# Equus caballus UFD1, Ubiquitin recognition factor in ER associated degradation 1

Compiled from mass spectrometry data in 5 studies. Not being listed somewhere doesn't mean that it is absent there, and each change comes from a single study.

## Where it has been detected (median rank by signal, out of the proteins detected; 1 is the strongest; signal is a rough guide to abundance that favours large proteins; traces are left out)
  articular cartilage: no. 930 of 3000 (1 study)
  superficial digital flexor tendon: no. 1400 of 4600 (1 study)
  myofibroblasts: no. 1200 of 3200 (1 study)
  common digital extensor tendon: no. 1300 of 3800 (1 study)
  deep digital flexor tendon: no. 1400 of 3900 (1 study)
  left atrium: no. 1600 of 4500 (1 study)
  left ventricle: no. 1600 of 4500 (1 study)
  right atrium: no. 1700 of 4800 (1 study)
  right ventricle: no. 1700 of 4600 (1 study)
  endometrium: no. 1200 of 2000 (1 study)